== Sus scrofa LAMTOR4, Ragulator complex protein LAMTOR4 ==

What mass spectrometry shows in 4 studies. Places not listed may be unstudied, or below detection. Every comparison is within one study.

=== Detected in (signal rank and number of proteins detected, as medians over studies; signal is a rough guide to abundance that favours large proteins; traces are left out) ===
  pancreas — no. 2100 of 6900 (1 study)
  left ventricle — no. 3200 of 5000 (1 study)
  lung — no. 3900 of 6100 (1 study)
  pancreatic ductal organoids — no. 5500 of 8300 (1 study)